**Thrombospondin 1 (Thbs1), Rattus norvegicus**

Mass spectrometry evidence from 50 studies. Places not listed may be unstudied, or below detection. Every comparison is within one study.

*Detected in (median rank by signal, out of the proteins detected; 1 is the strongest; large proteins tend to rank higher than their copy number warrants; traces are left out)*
- blood	rank 20 of 1400 (1 study)
- cardiomyocyte-neuron co-culture	rank 69 of 2500 (1 study)
- RCS cells	rank 96 of 3400 (1 study)
- bone marrow mesenchymal stromal cells	rank 150 of 7300 (1 study)
- cardiac fibroblasts	rank 160 of 2800 (1 study)
- cochlea	rank 260 of 2000 (1 study)
- lung	rank 570 of 7600 (2 studies, 540 to 590)
- atrial cardiomyocytes	rank 450 of 4400 (1 study)
- astrocytes	rank 520 of 3700 (1 study)
- cerebrospinal fluid	rank 320 of 990 (1 study)
- cardiomyocytes	rank 660 of 4000 (3 studies, 640 to 690)
- biotube graft	rank 510 of 1600 (1 study)
- neurointermediate lobe of pituitary	rank 1200 of 7400 (2 studies, 840 to 1600)
- primitive heart tube	rank 1500 of 7100 (1 study)
- glomerulus	rank 1700 of 6200 (1 study)
- urine	rank 1100 of 1900 (1 study)
- Sertoli cells	rank 1700 of 4400 (1 study)
- heart primordium	rank 2400 of 7200 (1 study)
- ovary	rank 1500 of 2400 (1 study)
- left atrium	rank 2300 of 5600 (1 study)
- heart	rank 2100 of 4500 (6 studies, 880 to 2500)
- heart left ventricle	rank 1900 of 3300 (3 studies, 1500 to 2600)
- right atrium	rank 2600 of 5700 (1 study)
- kidney	rank 3000 of 7300 (3 studies, 2600 to 3100)
- PC12 cells	rank 2300 of 3900 (1 study)
- trigeminal ganglion	rank 2600 of 4800 (1 study)
- right ventricle	rank 2800 of 5300 (1 study)
- R28 cells	rank 2500 of 4200 (1 study)
- thymus	rank 2500 of 3800 (1 study)
- liver	rank 2500 of 3900 (6 studies, 1400 to 3100)
- spermatids	rank 2900 of 4200 (1 study)
- spinal cord	rank 4200 of 7100 (1 study)

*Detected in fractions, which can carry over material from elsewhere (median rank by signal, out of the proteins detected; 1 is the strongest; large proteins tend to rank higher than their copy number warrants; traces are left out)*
- L6 myoblasts, membranes	rank 46 of 6200 (1 study)
- neonatal ventricular myocytes, culture medium	rank 84 of 620 (1 study)
- spleen, extracellular matrix extract	rank 120 of 480 (1 study)
- cardiomyocytes, membranes and myofilaments	rank 270 of 1500 (1 study)

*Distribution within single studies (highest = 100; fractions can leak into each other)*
- lung 100, kidney 14, skeletal muscle 10, testis 5

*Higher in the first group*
- 4 h after 13.5 min ischemia-reperfusion vs early time point, without preconditioning, in left ventricular myocardium of adult male Sprague-Dawley rats: 6.6x (n=8)
- 3 h after oleic acid vs before treatment, in lung tissue of rats: 1.9x (n=3)
- Tbx18 transduction vs GFP transduction, in neonatal rat ventricular myocytes in culture: 2.3x (n=5)
- cryoapplication spinal cord injury site vs intact (15 h), in spinal cord of adult Sprague-Dawley rats: 3.7x (n=2)

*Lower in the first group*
- angiotumoroid (tumor cells plus microvascular fragments) vs microvascular fragment spheroid, in angiotumoroids of primary rat breast tumor cells co-cultured with adipose-derived microvascular fragments in low-attachment culture vs spheroids of rat adipose-derived microvascular fragments grown in low-attachment culture: 2.1x (n=4)
- ischemic preconditioning vs no preconditioning, 4 h after reperfusion from 13.5 min ischemia, in left ventricular myocardium of adult male Sprague-Dawley rats: 3.2x (n=8)
- 1 day of differentiation vs undifferentiated myoblasts, in membrane-enriched fraction of rat L6 myoblast cell line differentiated into myotubes: 1.7x (n=3)
- 3 days of differentiation vs undifferentiated myoblasts, in membrane-enriched fraction of rat L6 myoblast cell line differentiated into myotubes: 2.1x (n=3)
- 7-day myotubes vs undifferentiated myoblasts, in membrane-enriched fraction of rat L6 myoblast cell line differentiated into myotubes: 3.4x (n=3)
- morphine (10 mg/kg daily, 10 days) vs saline control, in liver microsomal fraction of adult male Wistar rats: 1.7x (n=3)

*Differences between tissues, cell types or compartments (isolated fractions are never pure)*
- C6 glioma cells vs astrocytes, in Rattus norvegicus: quantified only in Astrocytes alone (n=11)
- cardiac fibroblasts vs cardiomyocytes, in Rattus norvegicus: 4.3x higher (n=3)
- defect callus with scaffold vs contralateral bone, non-diabetic rats, 21 days, in femoral bone tissue of rats: 1.8x lower (n=4)
- defect callus with scaffold vs contralateral bone, diabetic rats, 21 days, in femoral bone tissue of rats: 1.9x lower (n=4)
- tubules vs glomeruli, after ex vivo perifusion, in Rattus norvegicus: 14x lower (n=3)
- lung vs kidney, in Rattus norvegicus: 6.8x higher (n=4)
- testis vs kidney, in Rattus norvegicus: 2.4x lower (n=4)